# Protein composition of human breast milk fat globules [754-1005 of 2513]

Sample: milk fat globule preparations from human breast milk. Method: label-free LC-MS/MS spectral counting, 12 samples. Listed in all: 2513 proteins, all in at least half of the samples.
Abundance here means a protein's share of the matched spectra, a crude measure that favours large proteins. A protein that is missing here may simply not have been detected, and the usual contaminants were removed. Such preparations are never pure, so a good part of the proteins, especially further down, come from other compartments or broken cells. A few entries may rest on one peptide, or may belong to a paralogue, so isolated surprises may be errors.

gene	accession	protein name	amount (%)	known location
GLOD4	Q9HC38	Glyoxalase domain-containing protein 4	0.027	mitochondrion
PTP4A1	Q93096	Protein tyrosine phosphatase type IVA 1	0.027	cell membrane and early endosome
TAOK3	Q9H2K8	Serine/threonine-protein kinase TAO3	0.027	cytoplasm and cell membrane
HAPLN3	Q96S86	Hyaluronan and proteoglycan link protein 3	0.027	secreted and extracellular space
SLC28A3	Q9HAS3	Solute carrier family 28 member 3	0.027	cell membrane and endoplasmic reticulum
PAFAH1B1	P43034	Platelet-activating factor acetylhydrolase IB subunit beta	0.027	cytoplasm and cytoskeleton
SNX5	Q9Y5X3	Sorting nexin-5	0.027	endosome and early endosome
USO1	O60763	General vesicular transport factor p115	0.027	cytoplasm and cytosol
MARCKSL1	P49006	MARCKS-related protein	0.027	cytoplasm and cytoskeleton
EPHX2	P34913	Bifunctional epoxide hydrolase 2	0.027	cytoplasm and peroxisome
PNPLA2	Q96AD5	Patatin-like phospholipase domain-containing protein 2	0.026	lipid droplet and cell membrane
PITPNA	Q00169	Phosphatidylinositol transfer protein alpha isoform	0.026	cytoplasm and nucleus
FARSB	Q9NSD9	Phenylalanine--tRNA ligase beta subunit	0.026	cytoplasm
VPS13C	Q709C8	Intermembrane lipid transfer protein VPS13C	0.026	mitochondrion and lipid droplet
S100A1	P23297	Protein S100-A1	0.026	cytoplasm and sarcoplasmic reticulum
EIF5B	O60841	Eukaryotic translation initiation factor 5B	0.026	cytoplasm
RPS14	P62263	Small ribosomal subunit protein uS11	0.026	cytoplasm and nucleus
F5	P12259	Coagulation factor V	0.026	secreted
GARS1	P41250	Glycine--tRNA ligase	0.026	cytoplasm and cell projection
COASY	Q13057	Bifunctional coenzyme A synthase	0.026	cytoplasm and mitochondrion
PSMD4	P55036	26S proteasome non-ATPase regulatory subunit 4	0.026	
RDX	P35241	Radixin	0.026	cell membrane and cytoplasm
GLG1	Q92896	Golgi apparatus protein 1	0.026	Golgi and cytoplasm
ARF5	P84085	ADP-ribosylation factor 5	0.026	Golgi and cytoplasm
HEBP2	Q9Y5Z4	Heme-binding protein 2	0.026	cytoplasm and mitochondrion
RAD23B	P54727	UV excision repair protein RAD23 homolog B	0.026	nucleus and cytoplasm
PHB	PHB_HUMAN	Prohibitin	0.026	
ADAM10	O14672	Disintegrin and metalloproteinase domain-containing protein 10	0.026	cell membrane and Golgi
ECH1	Q13011	Delta(3,5)-Delta(2,4)-dienoyl-CoA isomerase, mitochondrial	0.026	mitochondrion and peroxisome
ARL8A	Q96BM9	ADP-ribosylation factor-like protein 8A	0.026	late endosome membrane and lysosome
VPS26A	O75436	Vacuolar protein sorting-associated protein 26A	0.025	cytoplasm and endosome membrane
GBE1	Q04446	1,4-alpha-glucan-branching enzyme	0.025	
PDZK1IP1	Q13113	PDZK1-interacting protein 1	0.025	apical cell membrane
CAB39	Q9Y376	Calcium-binding protein 39	0.025	cytoplasm
OTUB1	Q96FW1	Ubiquitin thioesterase OTUB1	0.025	cytoplasm
ELOVL1	Q9BW60	Very long chain fatty acid elongase 1	0.025	endoplasmic reticulum
COPS4	Q9BT78	COP9 signalosome complex subunit 4	0.025	cytoplasm and nucleus
PRSS8	Q16651	Prostasin	0.025	cell membrane and secreted
TUBB6	Q9BUF5	Tubulin beta-6 chain	0.025	cytoplasm and cytoskeleton
RASSF2	P50749	Ras association domain-containing protein 2	0.025	nucleus and cytoplasm
GC	P02774	Vitamin D-binding protein	0.025	secreted
AP1G1	O43747	AP-1 complex subunit gamma-1	0.025	Golgi and cytoplasmic vesicle
RUVBL1	Q9Y265	RuvB-like 1	0.025	nucleus and nucleoplasm
GNAI1	P63096	Guanine nucleotide-binding protein G(i) subunit alpha-1	0.025	nucleus and cytoplasm
SLC9A1	P19634	Sodium/hydrogen exchanger 1	0.025	cell membrane and basolateral cell membrane
SNX6	Q9UNH7	Sorting nexin-6	0.025	early endosome and early endosome membrane
UBQLN1	Q9UMX0	Ubiquilin-1	0.025	cytoplasm and nucleus
AHCY	P23526	Adenosylhomocysteinase	0.025	cytoplasm and melanosome
JCHAIN	P01591	Immunoglobulin J chain	0.025	secreted
OSTF1	Q92882	Osteoclast-stimulating factor 1	0.025	cytoplasm
STK3	Q13188	Serine/threonine-protein kinase 3	0.024	cytoplasm and nucleus
PDCD10	Q9BUL8	Programmed cell death protein 10	0.024	cytoplasm and Golgi
TRIM25	Q14258	E3 ubiquitin/ISG15 ligase TRIM25	0.024	cytoplasm and stress granule
TOLLIP	Q9H0E2	Toll-interacting protein	0.024	cytoplasm and endosome
RHOB	P62745	Rho-related GTP-binding protein RhoB	0.024	late endosome membrane and cell membrane
FABP7	O15540	Fatty acid-binding protein, brain	0.024	cytoplasm
AZGP1	P25311	Zinc-alpha-2-glycoprotein	0.024	secreted
STX19	Q8N4C7	Syntaxin-19	0.024	cell membrane and cytoplasm
TBC1D24	Q9ULP9	TBC1 domain family member 24	0.024	cell membrane and cytoplasm
CYB5R3	P00387	NADH-cytochrome b5 reductase 3	0.024	endoplasmic reticulum and mitochondrion
EFR3A	Q14156	Protein EFR3 homolog A	0.024	cell membrane and cytoplasm
RPL21	P46778	Large ribosomal subunit protein eL21	0.024	cytoplasm and cytosol
ARL4A	P40617	ADP-ribosylation factor-like protein 4A	0.024	cell membrane and cytoplasm
CSNK1A1	P48729	Casein kinase I isoform alpha	0.024	cytoplasm and cytoskeleton
ILVBL	ILVBL_HUMAN	Acetolactate synthase-like protein	0.024	
SERPINB1	P30740	Leukocyte elastase inhibitor	0.024	secreted and cytoplasm
ACOX1	Q15067	Peroxisomal acyl-coenzyme A oxidase 1	0.024	peroxisome
PPP2CA/PPP2CB	P67775	Serine/threonine-protein phosphatase 2A catalytic subunit alpha isoform	0.024	cytoplasm and nucleus
GOLPH3L	Q9H4A5	Golgi phosphoprotein 3-like	0.024	Golgi
UQCRC2	P22695	Cytochrome b-c1 complex subunit 2, mitochondrial	0.024	mitochondrion
RPL22	P35268	Large ribosomal subunit protein eL22	0.024	cytoplasm
PSMC2	P35998	26S proteasome regulatory subunit 7	0.024	cytoplasm
ATP6V0D1	P61421	V-type proton ATPase subunit d 1	0.024	membrane and lysosome
TM9SF4	Q92544	Transmembrane 9 superfamily member 4	0.024	membrane and Golgi
GGT5	P36269	Glutathione hydrolase 5 proenzyme	0.023	membrane
PTPRJ	Q12913	Receptor-type tyrosine-protein phosphatase eta	0.023	cell membrane and cell projection
NACA	E9PAV3	Nascent polypeptide-associated complex subunit alpha, muscle-specific form	0.023	cytoplasm and nucleus
HLA-B	P01889	HLA class I histocompatibility antigen, B alpha chain	0.023	cell membrane and endoplasmic reticulum
RAN	P62826	GTP-binding nuclear protein Ran	0.023	nucleus and cytoplasm
ANGPTL4	Q9BY76	Angiopoietin-related protein 4	0.023	secreted and extracellular space
PSMA3	P25788	Proteasome subunit alpha type-3	0.023	cytoplasm and nucleus
HADH	Q16836	Hydroxyacyl-coenzyme A dehydrogenase, mitochondrial	0.023	mitochondrion
RAB27B	O00194	Ras-related protein Rab-27B	0.023	membrane and late endosome
TUBB	P07437	Tubulin beta chain	0.023	cytoplasm and cytoskeleton
BTN3A1	O00481	Butyrophilin subfamily 3 member A1	0.023	cell membrane
LGALS3	P17931	Galectin-3	0.023	cytoplasm and nucleus
ST13	P50502	Hsc70-interacting protein	0.023	cytoplasm
ATRN	O75882	Attractin	0.023	cell membrane and secreted
FLOT2	Q14254	Flotillin-2	0.023	cell membrane and membrane
CACYBP	Q9HB71	Calcyclin-binding protein	0.023	nucleus and cytoplasm
RTN4	Q9NQC3	Reticulon-4	0.023	endoplasmic reticulum and cell membrane
MAP2K1/MAP2K2	Q02750	Dual specificity mitogen-activated protein kinase kinase 1	0.023	cytoplasm and cytoskeleton
HMOX2	P30519	Heme oxygenase 2	0.023	microsome membrane and endoplasmic reticulum
SEC11C	Q9BY50	Signal peptidase complex catalytic subunit SEC11C	0.023	endoplasmic reticulum
ABCF1	Q8NE71	ATP-binding cassette sub-family F member 1	0.023	cytoplasm and nucleus
HM13	Q8TCT9	Signal peptide peptidase	0.023	endoplasmic reticulum and membrane
LARP1	Q6PKG0	La-related protein 1	0.023	cytoplasm and cytoplasmic granule
TMEM205	Q6UW68	Transmembrane protein 205	0.023	membrane
CLPTM1	O96005	Putative lipid scramblase CLPTM1	0.023	membrane
RPS26	P62854	Small ribosomal subunit protein eS26	0.022	cytoplasm and cytosol
SNX1	Q13596	Sorting nexin-1	0.022	endosome membrane and Golgi
LRRC47	Q8N1G4	Leucine-rich repeat-containing protein 47	0.022	
LAMP1	P11279	Lysosome-associated membrane glycoprotein 1	0.022	lysosome and endosome membrane
MYL12A/MYL12B	P19105	Myosin regulatory light chain 12A	0.022	
EIF1	P41567	Eukaryotic translation initiation factor 1	0.022	cytoplasm
SYTL4	Q96C24	Synaptotagmin-like protein 4	0.022	membrane and cell membrane
MATN3	O15232	Matrilin-3	0.022	secreted
DRG1	Q9Y295	Developmentally-regulated GTP-binding protein 1	0.022	nucleus and cytoplasm
LYPLA1	O75608	Acyl-protein thioesterase 1	0.022	cytoplasm and cell membrane
ATP5PB	P24539	ATP synthase peripheral stalk subunit b, mitochondrial	0.022	mitochondrion
GALK1	P51570	Galactokinase	0.022	
TTR	P02766	Transthyretin	0.022	secreted and cytoplasm
BTF3	P20290	Transcription factor BTF3	0.022	cytoplasm and nucleus
ME1	P48163	NADP-dependent malic enzyme	0.022	cytoplasm
IPO5	O00410	Importin-5	0.022	cytoplasm and nucleus
ZMPSTE24	O75844	CAAX prenyl protease 1 homolog	0.022	endoplasmic reticulum and nucleus
APOBR	Q0VD83	Apolipoprotein B receptor	0.022	cell membrane
HADHB	P55084	Trifunctional enzyme subunit beta, mitochondrial	0.022	mitochondrion and endoplasmic reticulum
SEPTIN7	Q16181	Septin-7	0.022	cytoplasm and chromosome
ZG16B	ZG16B_HUMAN	Zymogen granule protein 16 homolog B	0.022	
S100A16	Q96FQ6	Protein S100-A16	0.022	nucleus and nucleolus
SMIM1	B2RUZ4	Small integral membrane protein 1	0.022	cell membrane
RTCB	Q9Y3I0	RNA-splicing ligase RtcB homolog	0.022	nucleus and cytoplasm
TMBIM1	Q969X1	Protein lifeguard 3	0.022	membrane and lysosome
GPD1	P21695	Glycerol-3-phosphate dehydrogenase [NAD(+)], cytoplasmic	0.022	cytoplasm
PHPT1	Q9NRX4	14 kDa phosphohistidine phosphatase	0.022	cytoplasm
FRK	P42685	Tyrosine-protein kinase FRK	0.022	cytoplasm and nucleus
CPNE2	Q96FN4	Copine-2	0.021	cytoplasm and nucleus
FKBP1A	P62942	Peptidyl-prolyl cis-trans isomerase FKBP1A	0.021	cytoplasm and cytosol
ACAT1	P24752	Acetyl-CoA acetyltransferase, mitochondrial	0.021	mitochondrion
RPLP1	P05386	Large ribosomal subunit protein P1	0.021	
PACSIN3	Q9UKS6	Protein kinase C and casein kinase substrate in neurons protein 3	0.021	cytoplasm and cell membrane
TXNL1	O43396	Thioredoxin-like protein 1	0.021	cytoplasm and nucleus
RBM47	A0AV96	RNA-binding protein 47	0.021	nucleus and cytoplasm
CAST	P20810	Calpastatin	0.021	
TMCO1	Q9UM00	Calcium load-activated calcium channel	0.021	endoplasmic reticulum and Golgi
DYNLT1	P63172	Dynein light chain Tctex-type 1	0.021	Golgi and cytoplasm
PXMP4	Q9Y6I8	Peroxisomal membrane protein 4	0.021	peroxisome
ATP6V1E1	P36543	V-type proton ATPase subunit E 1	0.021	apical cell membrane and cytoplasmic vesicle
MTM1	Q13496	Myotubularin	0.021	cytoplasm and cell membrane
FAM120A	Q9NZB2	Constitutive coactivator of PPAR-gamma-like protein 1	0.021	cytoplasm and cell membrane
GPD1L	Q8N335	Glycerol-3-phosphate dehydrogenase 1-like protein	0.021	cytoplasm
B2M	P61769	Beta-2-microglobulin	0.021	secreted and cell surface
PAICS	P22234	Bifunctional phosphoribosylaminoimidazole carboxylase/phosphoribosylaminoimidazole succinocarboxamide synthetase	0.021	
CASP3	P42574	Caspase-3	0.021	cytoplasm
FIS1	Q9Y3D6	Mitochondrial fission 1 protein	0.021	mitochondrion and peroxisome
ASL	P04424	Argininosuccinate lyase	0.021	
HADHA	P40939	Trifunctional enzyme subunit alpha, mitochondrial	0.021	mitochondrion
TJP2	Q9UDY2	Tight junction protein 2	0.021	cell junction and adherens junction
SRP72	O76094	Signal recognition particle subunit SRP72	0.021	cytoplasm and endoplasmic reticulum
STAT5A	P42229	Signal transducer and activator of transcription 5A	0.021	cytoplasm and nucleus
RPL37A	P61513	Large ribosomal subunit protein eL43	0.021	cytoplasm
NMT1	P30419	Glycylpeptide N-tetradecanoyltransferase 1	0.021	cytoplasm and cytosol
GSTT1	P30711	Glutathione S-transferase theta-1	0.021	cytoplasm
PRKCD	Q05655	Protein kinase C delta type	0.021	cytoplasm and perinuclear region
TMX3	Q96JJ7	Protein disulfide-isomerase TMX3	0.021	endoplasmic reticulum
VASP	P50552	Vasodilator-stimulated phosphoprotein	0.021	cytoplasm and cytoskeleton
RCN2	Q14257	Reticulocalbin-2	0.021	endoplasmic reticulum
RAB8B	Q92930	Ras-related protein Rab-8B	0.021	cell membrane and cytoplasmic vesicle
GSPT1	P15170	Eukaryotic peptide chain release factor GTP-binding subunit ERF3A	0.02	
MSMO1	Q15800	Methylsterol monooxygenase 1	0.02	endoplasmic reticulum
MPDU1	O75352	Mannose-P-dolichol utilization defect 1 protein	0.02	membrane
EIF3K	Q9UBQ5	Eukaryotic translation initiation factor 3 subunit K	0.02	nucleus and cytoplasm
ADH5	P11766	Alcohol dehydrogenase class-3	0.02	cytoplasm
CSTB	P04080	Cystatin-B	0.02	cytoplasm and nucleus
MTAP	Q13126	S-methyl-5'-thioadenosine phosphorylase	0.02	cytoplasm and nucleus
PPP1CB	P62140	Serine/threonine-protein phosphatase PP1-beta catalytic subunit	0.02	cytoplasm and nucleus
UBXN6	Q9BZV1	UBX domain-containing protein 6	0.02	cytoplasm and cytosol
GPAT3	Q53EU6	Glycerol-3-phosphate acyltransferase 3	0.02	endoplasmic reticulum
EIF1AX	P47813	Eukaryotic translation initiation factor 1A, X-chromosomal	0.02	cytoplasm
ECPAS	Q5VYK3	Proteasome adapter and scaffold protein ECM29	0.02	endoplasmic reticulum and endosome
DNAJB6	O75190	DnaJ homolog subfamily B member 6	0.02	cytoplasm and perinuclear region
PRKAR2A	P13861	cAMP-dependent protein kinase type II-alpha regulatory subunit	0.02	cytoplasm and cell membrane
CDIPT	O14735	CDP-diacylglycerol--inositol 3-phosphatidyltransferase	0.02	endoplasmic reticulum and cell membrane
LASP1	Q14847	LIM and SH3 domain protein 1	0.02	cytoplasm and cell cortex
MTDH	Q86UE4	Protein LYRIC	0.02	endoplasmic reticulum and nucleus
RPL27A	P46776	Large ribosomal subunit protein uL15	0.02	cytoplasm
ATP8B1	O43520	Phospholipid-transporting ATPase IC	0.02	cell membrane and apical cell membrane
EIF5	P55010	Eukaryotic translation initiation factor 5	0.02	cytoplasm
SEC11A	P67812	Signal peptidase complex catalytic subunit SEC11A	0.02	endoplasmic reticulum
RAB3GAP1	Q15042	Rab3 GTPase-activating protein catalytic subunit	0.02	cytoplasm and endoplasmic reticulum
ASNA1	ASNA_HUMAN		0.02	
TWF1	Q12792	Twinfilin-1	0.02	cytoplasm and cytoskeleton
HP	P00738	Haptoglobin	0.02	secreted
TMEM30A	Q9NV96	Cell cycle control protein 50A	0.02	membrane and cell membrane
DHDDS	Q86SQ9	Dehydrodolichyl diphosphate synthase complex subunit DHDDS	0.019	endoplasmic reticulum
RPL35	P42766	Large ribosomal subunit protein uL29	0.019	cytoplasm
CA2	P00918	Carbonic anhydrase 2	0.019	cytoplasm and cell membrane
ATIC	P31939	Bifunctional purine biosynthesis protein ATIC	0.019	cytoplasm and cytosol
EFHD1	Q9BUP0	EF-hand domain-containing protein D1	0.019	mitochondrion
TACSTD2	P09758	Tumor-associated calcium signal transducer 2	0.019	membrane
PAFAH1B3	Q15102	Platelet-activating factor acetylhydrolase IB subunit alpha1	0.019	cytoplasm
PDCD6	O75340	Programmed cell death protein 6	0.019	endoplasmic reticulum and cytoplasmic vesicle
USP15	Q9Y4E8	Ubiquitin carboxyl-terminal hydrolase 15	0.019	cytoplasm and nucleus
CAB39L	Q9H9S4	Calcium-binding protein 39-like	0.019	
TXNRD1	Q16881	Thioredoxin reductase 1, cytoplasmic	0.019	cytoplasm and nucleus
CD82	P27701	CD82 antigen	0.019	cell membrane and cytoplasmic vesicle
UPF1	Q92900	Regulator of nonsense transcripts 1	0.019	cytoplasm and p-body
FH	P07954	Fumarate hydratase, mitochondrial	0.019	mitochondrion and cytoplasm
ARFIP1	P53367	Arfaptin-1	0.019	Golgi
CSF2RA	P15509	Granulocyte-macrophage colony-stimulating factor receptor subunit alpha	0.019	cell membrane and secreted
TMX1	Q9H3N1	Thioredoxin-related transmembrane protein 1	0.019	endoplasmic reticulum and mitochondrion
RPL31	P62899	Large ribosomal subunit protein eL31	0.019	cytoplasm
G3BP2	Q9UN86	Ras GTPase-activating protein-binding protein 2	0.019	cytoplasm and stress granule
UBR4	Q5T4S7	E3 ubiquitin-protein ligase UBR4	0.019	cytoplasm and cytoskeleton
UBL3	O95164	Ubiquitin-like protein 3	0.019	cell membrane
EIF4G2	P78344	Eukaryotic translation initiation factor 4 gamma 2	0.019	
EPS8L2	Q9H6S3	Epidermal growth factor receptor kinase substrate 8-like protein 2	0.019	cytoplasm and cell projection
MRAS	O14807	Ras-related protein M-Ras	0.019	cell membrane
ODR4	Q5SWX8	Protein odr-4 homolog	0.019	membrane
TMC5	Q6UXY8	Transmembrane channel-like protein 5	0.019	membrane
RPL32	P62910	Large ribosomal subunit protein eL32	0.019	cytoplasm
F3	P13726	Tissue factor	0.019	membrane and secreted
PROM2	Q8N271	Prominin-2	0.019	apical cell membrane and basolateral cell membrane
MAPK3	P27361	Mitogen-activated protein kinase 3	0.019	cytoplasm and nucleus
KDELR1	P24390	ER lumen protein-retaining receptor 1	0.019	Golgi and cytoplasmic vesicle
OS9	Q13438	Protein OS-9	0.019	endoplasmic reticulum
MVK	Q03426	Mevalonate kinase	0.018	cytoplasm and peroxisome
MAPK1	P28482	Mitogen-activated protein kinase 1	0.018	cytoplasm and cytoskeleton
CBS	P35520	Cystathionine beta-synthase	0.018	cytoplasm and nucleus
PTGES3	Q15185	Prostaglandin E synthase 3	0.018	cytoplasm
MARS1	P56192	Methionine--tRNA ligase, cytoplasmic	0.018	cytoplasm and cytosol
GSS	P48637	Glutathione synthetase	0.018	
NUS1	Q96E22	Dehydrodolichyl diphosphate synthase complex subunit NUS1	0.018	endoplasmic reticulum
CHMP4B	Q9H444	Charged multivesicular body protein 4b	0.018	cytoplasm and cytosol
RPL30	P62888	Large ribosomal subunit protein eL30	0.018	cytoplasm
CLIC4	Q9Y696	Chloride intracellular channel protein 4	0.018	cytoplasm and cytoskeleton
SLK	Q9H2G2	STE20-like serine/threonine-protein kinase	0.018	cytoplasm
VAPB	O95292	Vesicle-associated membrane protein-associated protein B/C	0.018	endoplasmic reticulum
TMPRSS2	O15393	Transmembrane protease serine 2	0.018	cell membrane and secreted
RPS23	P62266	Small ribosomal subunit protein uS12	0.018	cytoplasm and cytosol
RAB17	Q9H0T7	Ras-related protein Rab-17	0.018	recycling endosome membrane and melanosome
LRG1	P02750	Leucine-rich alpha-2-glycoprotein	0.018	secreted
AACS	Q86V21	Acetoacetyl-CoA synthetase	0.018	cytoplasm and cytosol
TPD52L1	Q16890	Tumor protein D53	0.018	
LYPLA2	O95372	Acyl-protein thioesterase 2	0.018	cytoplasm
SLCO4C1	Q6ZQN7	Solute carrier organic anion transporter family member 4C1	0.018	basolateral cell membrane
SOD2	P04179	Superoxide dismutase [Mn], mitochondrial	0.018	mitochondrion
PCBP2	Q15366	Poly(rC)-binding protein 2	0.018	nucleus and cytoplasm
PTHLH	P12272	Parathyroid hormone-related protein	0.018	secreted and cytoplasm
ACTR1B	P42025	Beta-centractin	0.018	cytoplasm and cytoskeleton
WBP2	Q969T9	WW domain-binding protein 2	0.018	cytoplasm and nucleus
LANCL2	Q9NS86	LanC-like protein 2	0.018	nucleus and cytoplasm
RPL18A	Q02543	Large ribosomal subunit protein eL20	0.018	cytoplasm
ATP6V1G1	O75348	V-type proton ATPase subunit G 1	0.018	apical cell membrane
AGL	P35573	Glycogen debranching enzyme	0.018	cytoplasm
NPNT	Q6UXI9	Nephronectin	0.018	secreted and extracellular space
MPP5	MPP5_HUMAN	MAGUK p55 subfamily member 5	0.018	
SNX2	O60749	Sorting nexin-2	0.018	early endosome membrane and cell projection
VAMP8	Q9BV40	Vesicle-associated membrane protein 8	0.018	lysosome and early endosome membrane
RPL36	Q9Y3U8	Large ribosomal subunit protein eL36	0.018	cytoplasm and cytosol
MEST	Q5EB52	Mesoderm-specific transcript homolog protein	0.018	endoplasmic reticulum